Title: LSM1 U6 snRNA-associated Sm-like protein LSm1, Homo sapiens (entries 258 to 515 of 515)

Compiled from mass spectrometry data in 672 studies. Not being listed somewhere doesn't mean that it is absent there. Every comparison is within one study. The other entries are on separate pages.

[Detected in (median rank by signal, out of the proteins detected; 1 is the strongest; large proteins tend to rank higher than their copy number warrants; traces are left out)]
- T cells; no. 2400 of 4200 (2 studies, 1600 to 3300)
- U-937 cells; no. 2700 of 5100 (4 studies, 1600 to 5000)
- 2102Ep cells; no. 2100 of 3200 (1 study)
- GP2d cells; no. 3000 of 6200 (1 study)
- JeKo-1 cells; no. 2800 of 5500 (1 study)
- limbal epithelial stem cells; no. 2400 of 4100 (1 study)
- embryonic stem cells; no. 3200 of 7200 (5 studies, 2300 to 4300)
- substantia nigra; no. 2800 of 5200 (1 study)
- LOUCY cells; no. 2300 of 3600 (1 study)
- femoral artery; no. 2300 of 3600 (1 study)
- HCT116 cells; no. 2900 of 5700 (27 studies, middle half 2100 to 3600)
- esophagus; no. 3000 of 5900 (2 studies, 2300 to 3600)
- brain microvascular endothelial cells; no. 3100 of 6500 (2 studies, 2800 to 3500)
- H441 cells; no. 3400 of 7700 (2 studies, 3100 to 3700)
- Tig120 fibroblasts; no. 2300 of 3500 (1 study)
- enteroids; no. 3100 of 6300 (1 study)
- LM3 cells; no. 2800 of 5300 (1 study)
- peripheral blood AML blasts; no. 2900 of 5500 (1 study)
- U2OS cells; no. 3200 of 6600 (11 studies, middle half 2200 to 3600)
- A549 cells; no. 3200 of 6500 (16 studies, middle half 2600 to 4200)
- lung adenocarcinoma cells; no. 3300 of 7100 (2 studies, 2700 to 3900)
- NCI-H1650 cells; no. 2300 of 3300 (1 study)
- brain; no. 3100 of 6300 (1 study)
- KYSE-270 cells; no. 3600 of 8300 (1 study)
- skin; no. 2700 of 4700 (2 studies, 2700 to 2800)
- H4 neuroglioma cells; no. 2300 of 3500 (1 study)
- acute myeloid leukemia cells; no. 2600 of 4300 (1 study)
- NB4 cells; no. 2500 of 3800 (1 study)
- HEL92.1.7 cells; no. 3000 of 5800 (1 study)
- organotypic epidermis; no. 3300 of 6700 (1 study)
- myotubes; no. 2800 of 4800 (1 study)
- melanoma; no. 3400 of 7400 (2 studies, 1900 to 4900)
- tumor pericytes; no. 3000 of 5600 (1 study)
- ME-1 cells; no. 3100 of 5800 (1 study)
- CD34+ hematopoietic stem/progenitor cells; no. 3400 of 7000 (1 study)
- HT-29 cells; no. 3800 of 9100 (3 studies, 590 to 5100)
- macrophages; no. 2500 of 3900 (1 study)
- bone marrow mesenchymal stem cells; no. 2500 of 4000 (1 study)
- ovarian tumor; no. 3500 of 7300 (3 studies, 2100 to 4400)
- synovial fibroblasts; no. 2600 of 4100 (2 studies, 1500 to 3700)
- NCI-H2030 cells; no. 3000 of 5600 (2 studies, 2800 to 3300)
- NCI-H660 cells; no. 4000 of 9500 (1 study)
- adrenal gland; no. 3000 of 5600 (2 studies, 1300 to 4800)
- HFFF-TERT fibroblasts (Homo sapiens with Human betaherpesvirus 5); no. 3400 of 7000 (2 studies, 2800 to 4000)
- pancreatic cancer cells; no. 3200 of 6300 (1 study)
- MD55A3 cells; no. 3600 of 7700 (1 study)
- SW620 cells; no. 3500 of 7200 (2 studies, 3200 to 3700)
- CD4+ CAR-T cells; no. 2900 of 5100 (1 study)
- CCRF-CEM cells; no. 2500 of 3600 (1 study)
- iPSC-derived cardiac cells; no. 3400 of 6800 (1 study)
- NCI-H23 cells; no. 3200 of 6100 (2 studies, 2000 to 4500)
- MM6 cells; no. 3200 of 5900 (1 study)
- urothelial tumor cells; no. 2500 of 3700 (1 study)
- granulosa cells; no. 2600 of 4000 (2 studies, 2100 to 3100)
- BT-549 cells; no. 3100 of 5400 (2 studies, 2200 to 3900)
- Caco-2 cells; no. 3200 of 6000 (4 studies, 2400 to 5100)
- EOL-1 cells; no. 3200 of 5900 (1 study)
- pelvis bone marrow; no. 3100 of 5500 (1 study)
- head and neck squamous cell carcinoma tumor; no. 4000 of 9200 (1 study)
- RKO cells; no. 3400 of 6500 (6 studies, 350 to 4300)
- intestinal epithelial cell monolayers; no. 3100 of 5500 (1 study)
- cortical organoids; no. 3000 of 4900 (3 studies, 2000 to 4100)
- HBEC3-KT cells; no. 2900 of 4600 (1 study)
- bronchial epithelial cells; no. 3100 of 5500 (1 study)
- A375 cells; no. 3400 of 6200 (8 studies, middle half 2700 to 4100)
- OCI-AML3 cells; no. 2800 of 4300 (3 studies, 2600 to 4100)
- SK-N-BE(2) cells (Homo sapiens with Human alphaherpesvirus 3); no. 3200 of 5600 (1 study)
- diffuse intrinsic pontine glioma cells; no. 2600 of 3800 (1 study)
- pluripotent stem cell-derived neurons; no. 2700 of 4100 (1 study)
- A549 cells (Homo sapiens with Influenza B virus); no. 3200 of 5300 (1 study)
- bronchial epithelial cells (Homo sapiens with Severe acute respiratory syndrome-related coronavirus); no. 3200 of 5400 (1 study)
- cancer cell lines; no. 3600 of 6900 (2 studies, 3000 to 4200)
- HFF-1 cells (Homo sapiens with Human betaherpesvirus 5); no. 3100 of 5100 (1 study)
- OCI-AML5 cells; no. 3300 of 5900 (1 study)
- liver; no. 3300 of 5900 (2 studies, 3200 to 3500)
- colorectal tumor; no. 3900 of 8000 (2 studies, 3800 to 4000)
- 1321N1 cells; no. 4500 of 11000 (1 study)
- PL-21 cells; no. 3300 of 5700 (1 study)
- skull bone marrow; no. 2900 of 4300 (1 study)
- stem cell-derived cardiomyocyte aggregates; no. 2800 of 4000 (1 study)
- BJ-5ta cells; no. 3500 of 6400 (1 study)
- naive T cells; no. 3200 of 5400 (1 study)
- mesenchymal stem cells; no. 3700 of 6900 (2 studies, 3500 to 3800)
- bronchial epithelial cells (Homo sapiens with Severe acute respiratory syndrome coronavirus 2); no. 3200 of 5400 (1 study)
- CD4+CCR6+ T cells; no. 3100 of 5000 (1 study)
- WM239A cells; no. 3700 of 7200 (1 study)
- fibroblasts (Homo sapiens with human cytomegalovirus); no. 3600 of 6600 (1 study)
- HepAD38 cells; no. 2900 of 4400 (1 study)
- brain organoids (Homo sapiens with Oropouche virus); no. 3200 of 5200 (1 study)
- AML blasts; no. 3400 of 5800 (2 studies, 3100 to 3600)
- white matter; no. 3200 of 5200 (2 studies, 2500 to 4000)
- Huh7 cells (Homo sapiens with Severe acute respiratory syndrome coronavirus 2); no. 2900 of 4200 (1 study)
- colon goblet cells; no. 3700 of 6800 (1 study)
- transplanted colon organoids; no. 3700 of 6700 (1 study)
- SNU-C5 cells (Homo sapiens with Escherichia coli); no. 4400 of 9100 (1 study)
- HPAF-II cells; no. 3200 of 4900 (1 study)
- dermal lymphatic endothelial cells; no. 3100 of 4600 (1 study)
- MOLT-4 cells; no. 3400 of 5600 (2 studies, 2900 to 4000)
- myocardium; no. 3600 of 6000 (1 study)
- foreskin fibroblasts; no. 3900 of 7200 (1 study)
- A549 cells (Homo sapiens with Influenza A virus); no. 3400 of 5600 (1 study)
- A549-hACE2 cells (Homo sapiens with Severe acute respiratory syndrome coronavirus 2); no. 3800 of 6700 (1 study)
- A549-hACE2 cells; no. 3800 of 6700 (1 study)
- interventricular septum; no. 3400 of 5400 (1 study)
- HaCaT cells; no. 4300 of 8400 (3 studies, 3200 to 4900)
- kidney cortex; no. 3700 of 6200 (1 study)
- cultured breast cell line; no. 3900 of 6900 (1 study)
- renal proximal tubular epithelial cells (Homo sapiens with BK polyomavirus); no. 4100 of 7500 (1 study)
- oral squamous cell carcinoma; no. 3200 of 4600 (1 study)
- SaOS-2 cells; no. 3900 of 7000 (1 study)
- GAMG cells; no. 4000 of 7000 (2 studies, 3900 to 4100)
- SNU-C5 cells; no. 4200 of 8000 (1 study)
- PLB-985 cells; no. 3700 of 5900 (1 study)
- HPNE cells; no. 3300 of 4900 (1 study)
- bone marrow mesenchymal stromal cells; no. 3600 of 5800 (1 study)
- Hep3B2.1-7 cells; no. 3900 of 6600 (1 study)
- Mono-Mac-6 cells; no. 3700 of 6000 (1 study)
- renal proximal tubular epithelial cells; no. 4200 of 7500 (1 study)
- lung; no. 4800 of 9800 (2 studies, 4000 to 5500)
- Ewing sarcoma xenograft tumors (Homo sapiens with Mus musculus); no. 3600 of 5600 (1 study)
- sperm; no. 3500 of 5300 (2 studies, 1400 to 5600)
- fibroblasts (Homo sapiens with Murine respirovirus); no. 4100 of 7300 (1 study)
- kidney tubulointerstitium; no. 4000 of 6800 (1 study)
- U-87 MG cells; no. 4300 of 7900 (2 studies, 4100 to 4600)
- hepatic stellate cells; no. 3900 of 6400 (1 study)
- colon mucosa; no. 3400 of 4900 (1 study)
- LS180 cells; no. 5100 of 11000 (1 study)
- right atrium; no. 3600 of 5300 (1 study)
- SK-MEL-28 cells; no. 5100 of 11000 (1 study)
- AML cells; no. 3800 of 5800 (2 studies)
- iPSC-derived neural cells; no. 4500 of 8300 (1 study)
- SKM-1 cells; no. 3800 of 6000 (1 study)
- hippocampus; no. 3600 of 5300 (1 study)
- trophectoderm-like cells; no. 4600 of 8600 (1 study)
- SD-1 cells; no. 3800 of 5700 (1 study)
- UT-7 cells; no. 3800 of 5900 (1 study)
- colon; no. 3800 of 5800 (2 studies, 3300 to 4400)
- medulloblastoma; no. 4300 of 7200 (1 study)
- PNT1A cells; no. 3700 of 5300 (1 study)
- CD4+ T cells; no. 4400 of 7700 (2 studies, 4300 to 4500)
- RCC4 cells; no. 4000 of 6300 (1 study)
- lung tumor; no. 4100 of 6600 (2 studies, 3900 to 4300)
- retinal pigment epithelium; no. 4300 of 7100 (1 study)
- OCI-Ly1 cells; no. 4500 of 7900 (1 study)
- ML-2 cells; no. 3900 of 5800 (1 study)
- RS4;11 cells; no. 3900 of 5800 (1 study)
- KBM-7 cells; no. 4400 of 7500 (1 study)
- HPAC cells; no. 4000 of 6100 (1 study)
- HaCaT cells (Homo sapiens with Human alphaherpesvirus 1); no. 4200 of 6600 (1 study)
- Caco-2 cells (Homo sapiens with Severe acute respiratory syndrome coronavirus 2); no. 4100 of 6100 (2 studies, 3000 to 5100)
- NCI-H929 cells; no. 4800 of 8500 (1 study)
- exocrine pancreas parenchyma; no. 4000 of 5900 (1 study)
- OECM-1 cells; no. 4300 of 6700 (1 study)
- NALM-6 cells; no. 4700 of 8100 (1 study)
- GSC456 glioblastoma stem cells; no. 4400 of 7000 (1 study)
- A-498 cells; no. 4500 of 7400 (1 study)
- MRC-5 cells; no. 4100 of 5900 (1 study)
- A673 cells; no. 4200 of 6300 (1 study)
- placenta barrier model; no. 4500 of 7000 (1 study)
- Ewing sarcoma cells; no. 4600 of 7300 (1 study)
- CD8+ CAR-T cells; no. 4300 of 6400 (1 study)
- LNCaP AI cells; no. 4400 of 6700 (1 study)
- EA.hy926 cells; no. 4800 of 7900 (2 studies, 3800 to 5800)
- urothelial cells (Homo sapiens with BK polyomavirus); no. 4800 of 7500 (1 study)
- iPSC-derived midbrain progenitor cells; no. 4600 of 6700 (1 study)
- embryoid bodies; no. 4900 of 7200 (1 study)
- liver metastasis; no. 4800 of 7000 (1 study)
- LS1034 cells; no. 5100 of 7900 (1 study)
- urothelial cells; no. 5000 of 7500 (1 study)
- 1BR3-hTERT cells; no. 5000 of 7400 (1 study)
- iPSC-derived neuronal cells; no. 5300 of 7600 (1 study)
- TT cells; no. 5500 of 8100 (1 study)
- iPSC-derived dopaminergic neurons; no. 5700 of 8800 (1 study)
- MDA-MB-468 cells; no. 7400 of 11000 (1 study)

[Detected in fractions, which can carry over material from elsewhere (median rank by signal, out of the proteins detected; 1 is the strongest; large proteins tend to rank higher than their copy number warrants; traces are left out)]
- IMR-90 cells, soluble fraction; no. 1000 of 7100 (1 study)
- neuroblastoma xenograft, plasma membrane; no. 1100 of 4500 (1 study)
- NGP cells, plasma membrane; no. 1500 of 5500 (1 study)
- NB-EBC1 cells, plasma membrane; no. 1500 of 5000 (1 study)

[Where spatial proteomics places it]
- cytosol, including cytoskeleton; HCC827 cells, MCF7 cells, U251 cells
- nucleus (UniProt gives cytoplasm and p-body); U2OS cells, CFBE41o- cells

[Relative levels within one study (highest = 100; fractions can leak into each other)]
- haematopoietic and lymphoid cancer cell lines 100, autonomic ganglia cancer cell lines 77, prostate cancer cell lines 61, bone cancer cell lines 60, down to upper aerodigestive tract cancer cell lines 27
- BT-549 cells 100, HCC1569 cells 98, HCC1187 cells 76, LCC2 cells 75, down to SK-BR-3 cells 40
- HCC38 cells 100, MDA-MB-157 cells 87, HCC1419 cells 77, CAL-51 cells 74, down to SUM149PT cells 52
- BT-549 cells 100, HCC1937 cells 76, HCC1599 cells 71, SUM185PE cells 63, down to HCC2157 cells 46
- KG-1a cells 100, SET-2 cells 85, MM1 cells 77, KG-1 cells 74, down to HL-60 cells 20
- SK-MEL-1 cells 100, RPMI-7951 cells 83, SK-MEL-3 cells 83, SH-4 cells 56, down to A375 cells 48
- COR-L24 cells 100, KYSE-270 cells 63, TT cells 19, SU.86.86 cells 14
- SK-N-AS cells 100, HEK293T cells 56, Jurkat cells 45, CAL-33 cells 31
- Hep3B cells 100, Huh7 cells 97, HLE cells 80, PH5CH hepatocytes 75, down to HuH-6 cells 22
- SK-MEL-147 cells 100, K562 cells 76, LPS141 cells 68, SK-MEL-2 cells 66, down to NCI-H1975 cells 47
- Hep3B cells 100, Huh7 cells 97, PH5CM-LTb1 cells 86, HLE cells 80, down to Huh-6 cells 22

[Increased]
- human A375 melanoma cells; vemurafenib (24 h) vs untreated: 1.6-fold (n=3)
- chromatin fraction of human BLaER1 cells; 24 h after induction vs uninduced, both DMSO vehicle: 1.7-fold (n=3)
- human BT-549 breast cancer cells vs human MCF-10A breast epithelial cells; BT-549 triple-negative breast cancer cells vs non-tumorigenic MCF-10A cells: 2.1-fold (n=9)
- human Calu-3 cells; SARS-CoV-2 infection (24 h) vs mock: 1.9-fold (n=3)
- 10-week cortical organoids differentiated from human induced pluripotent stem cells vs human induced pluripotent stem cells (UCLiOO017-A-1 line); cortical organoids (BrainPhys medium) vs undifferentiated iPSCs: quantified only in BrainPhys organoid (n=3)
- human GSC456 glioblastoma stem cells; YRDC knockdown vs control knockdown, both in high threonine medium: 1.4-fold (n=4)
- human HAP1 cells; IFNα2a vs untreated, in USP18 knockout: 2.1-fold (n=3)
- human HEK293T cells; chronic heat stress 39 °C for 4 days vs 37 °C, Hsp90α knockout: 1.5-fold (n=3)
- lysosomes isolated by Lyso-IP from human K562 CRISPRi cells (total lysosomal extract); ATP6V1E1 knockdown vs non-targeting control: 1.3-fold (n=3)
- immortalized human KM155C25 skeletal muscle satellite cells; differentiation day 3 (72 h) vs proliferating myoblasts (day -1): 1.4-fold (n=3)
- immortalized human KM155C25 skeletal muscle satellite cells; differentiation day 4 (96 h) vs proliferating myoblasts (day -1): 1.5-fold (n=3)
- human LNCaP prostate cancer cells vs human RWPE-1 benign prostate epithelial cells; LNCaP prostate cancer cells vs benign RWPE-1 cells, both in MEM: 1.6-fold (n=3)
- in vitro differentiated human SGBS adipocytes; 10 µM TBBPS vs DMSO (8 days): 1.6-fold (n=4)
- full-thickness skin biopsies from leg wounds of healthy older adults; 7 days after wounding vs 1 day after wounding: 1.4-fold (n=14)
- sonicate fluid from arthroplasty components removed at revision surgery from people; periprosthetic joint infection vs non-infectious arthroplasty failure: 2.1-fold (n=24)
- post-mortem middle temporal lobe grey matter from human donors; early-onset Alzheimer's disease vs age-matched cognitively unimpaired younger controls: 1.6-fold (n=11)
- human THP-1 cells; Semliki Forest virus infection vs mock: 1.9-fold (n=4)
- tissue-engineered human veins; reconditioning with whole blood vs decellularized: 1.5-fold (n=15)

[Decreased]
- human ASC/TERT1 adipose-derived mesenchymal stem cells carrying an empty vector; osteogenic induction for 14 days vs growth medium (day 0), mock control cells: 1.8-fold (n=3)
- human CD4+ T cells infected in vitro with wild-type HIV-1; tazemetostat vs DMSO, wild-type HIV-1 infection: 1.6-fold (n=6)
- adipocytes differentiated in culture from stromal vascular fraction cells of human subcutaneous adipose tissue; rosiglitazone vs solvent control: 1.7-fold (n=7)
- human induced pluripotent stem cells undergoing hepatogenic differentiation; day 12 of HC3X differentiation vs day 0 undifferentiated: 1.8-fold (n=4)
- human HFFF-TERT fibroblasts; MG132 (from 2 h after infection) vs no MG132, in vaccinia virus infection at 12 h: 1.3-fold (n=3)
- human HT-1080 fibrosarcoma cells; miR-940 overexpression vs control pre-miR transfection: 3.5-fold (n=4)
- H9 human embryonic stem cells differentiating into induced neurons by NGN2 induction; day 1 vs day 0 of neuronal differentiation: 1.8-fold (n=2)
- H9 human embryonic stem cells differentiating into induced neurons by NGN2 induction; day 2 vs day 0 of neuronal differentiation: 2.4-fold (n=2)
- H9 human embryonic stem cells differentiating into induced neurons by NGN2 induction; day 4 vs day 0 of neuronal differentiation: 2.3-fold (n=2)
- H9 human embryonic stem cells differentiating into induced neurons by NGN2 induction; day 6 vs day 0 of neuronal differentiation: 2.4-fold (n=2); this study has 3 more such comparisons
- human iPSC-derived cardiomyocytes; day 60 vs day 5 of maturation, wild type: 3.7-fold (n=3)
- human NGN3-inducible iPSC-derived neurons (NGN3m line) differentiated in culture; day 5 vs day 0 of doxycycline-induced NGN3 differentiation: 1.5-fold (n=3)
- human Ff-I01 iPSCs differentiated into hepatocyte-like cells in 2D culture; day 7 of differentiation vs day 0 iPSCs: 1.9-fold (n=3)
- human Ff-I01 iPSCs differentiated into hepatocyte-like cells in 2D culture; day 9 of differentiation vs day 0 iPSCs: 1.8-fold (n=3)
- human Ff-I01 iPSCs differentiated into hepatocyte-like cells in 2D culture; day 11 of differentiation vs day 0 iPSCs: 2.1-fold (n=3)
- human Ff-I01 iPSCs differentiated into hepatocyte-like cells in 2D culture; day 13 of differentiation vs day 0 iPSCs: 2.5-fold (n=3); this study has 2 more such comparisons
- human Jurkat T cells; activation for 18 h vs unstimulated: 1.5-fold (n=3)
- primary human myotubes differentiated in culture from skeletal muscle myoblasts in serum-free medium; day 10 vs day 1 of differentiation, without IGF1: 1.9-fold (n=4)
- pancreatic cells differentiated in vitro from human embryonic stem cell line HUES8; day 59 duct-like organoids vs day 13 pancreatic progenitors: 1.4-fold (n=3)
- human SH-SY5Y neuroblastoma cells; retinoic acid (7 days) vs vehicle: quantified only in vehicle 7 d (n=3)
- human SH-SY5Y neuroblastoma cells; heterozygous USP7 knockout vs wild type, differentiated: 2.1-fold (n=3)
- human SKOV3-IP1 ovarian cancer cells; 500 nM decitabine vs untreated: 2.1-fold (n=3)
- human SW620 colorectal cancer cells; oxaliplatin vs untreated, both with OGT knockdown: 3.1-fold (n=3)
- human U-2 OS osteosarcoma cells; CPSF6 knockdown vs non-silencing control, both at 39 °C: 1.5-fold (n=4)
- human umbilical vein endothelial cells (HUVEC) cultured under flow or static conditions; laminar shear stress vs static: 1.8-fold (n=4)

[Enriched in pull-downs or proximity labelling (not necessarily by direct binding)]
- RNA probe (GGACU-UUAUU ARE motif) pull-downs from lysates of activated human T cells; m6A-methylated ARE probe vs unmethylated probe: 4.7-fold (n=4, technical repeats)
- RNA pull-downs from nuclear extract of human cultured cells; modified AMANZI A RNA pull-down vs sense control RNA pull-down: quantified only in AMANZI A modified (n=3)
- streptavidin pull-downs of BioID-labelled proteins from human Flp-In T-REx 293 cells; PIH1D1 BioID vs EGFP BioID, with FBS: quantified only in PIH1D1 FBS (n=3)
- streptavidin pull-downs of BioID-labelled proteins from human Flp-In T-REx 293 cells; PIH1D1 BioID vs EGFP BioID, starvation: quantified only in PIH1D1 starved (n=3)
- streptavidin pull-downs of biotinylated proteins from human HEK293 (Flp-In T-REx) cells expressing PSMA4-miniTurbo vs streptavidin pull-downs of biotinylated proteins from human HEK293 (Flp-In T-REx) cells expressing miniTurbo alone; PSMA4-miniTurbo pull-down vs miniTurbo-only control pull-down, both untreated: 2.4-fold (n=4)
- acyl-biotin exchange streptavidin pull-downs from human HEK293 cells; hydroxylamine-treated (S-palmitoylated protein enrichment) vs no hydroxylamine control: quantified only in hydroxylamine (n=4)
- anti-GFP pull-downs from human HEK293T cells transiently expressing GFP-fusion proteins; GFP-TRIB2 pull-down vs GFP alone: 5.6-fold (n=3)
- streptavidin pull-downs of APEX2-labelled proteins from human HEK293T cells expressing APEX2 fusion constructs; wild-type ZFP36L1-APEX2 pull-down vs GFP-APEX2 control: 4.4-fold (n=3)
- GFP-Trap pull-downs from human hTERT-RPE1 cells stably expressing GFP-WDFY2 vs GFP-Trap pull-downs from human hTERT-RPE1 cells stably expressing GFP; GFP-WDFY2 pull-down vs GFP alone: quantified only in GFP-WDFY2 (n=3)
- nucleic acid affinity pull-downs from lysates of human THP-1 cells; 5' cap0 dsRNA vs 5' hydroxyl dsRNA: quantified only in dsRNA-CAP0 (n=4)

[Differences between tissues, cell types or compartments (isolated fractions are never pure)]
- Homo sapiens CD4+ T cells; nucleus vs cytosol, resting cells: 3.6-fold lower (n=3)
- Homo sapiens CD4+ T cells; membrane/organelle fraction vs cytosol, resting cells: 2.3-fold lower (n=3)
- Homo sapiens; immortalized HCMEC/D3 cells vs primary HBMVEC: 1.6-fold lower (n=3)
- Homo sapiens HEK293F cells; nuclear fraction vs cytoplasmic fraction: quantified only in cytoplasm input (n=4)
- Homo sapiens; HepG2 cells vs PH5CH hepatocytes: 1.9-fold lower (n=3)
- extracellular vesicles from conditioned medium of human Jurkat cells; 30,000 g pellet vs 10,000 g pellet: 2.3-fold higher (n=3)
- Homo sapiens; liver sinusoidal endothelial cells vs hepatocytes: 7-fold higher (n=3)
- human neural stem cells; nucleus vs whole cell input: 1.7-fold lower (n=4)
- human neural stem cells; nucleus vs cytosol: 2-fold lower (n=4)

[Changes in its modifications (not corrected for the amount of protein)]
- S123 phosphorylation (O15116): human BL-2 Burkitt lymphoma cells; 30 min anti-IgM stimulation vs unstimulated, both with DMSO solvent: 2.4-fold higher (n=2)
- S123 phosphorylation (O15116): washed blood platelets from healthy adult volunteers; CRP-XL (10 µg/ml, 5 min) vs resting: 4.4-fold higher (n=5)
- T129 phosphorylation (O15116): human MIA PaCa-2 pancreatic cancer cells; MRTX1257 (24 h) vs DMSO: 2.2-fold higher (n=4)
- T129 phosphorylation (O15116): human RPE-1 retinal pigment epithelial cells; DYRK1A(WT)-SFB overexpression vs parental: 1.3-fold higher (n=4)
- T129 phosphorylation (O15116): human RPE-1 retinal pigment epithelial cells; kinase-dead DYRK1A(K188R)-SFB vs wild-type DYRK1A-SFB overexpression: 1.3-fold lower (n=4)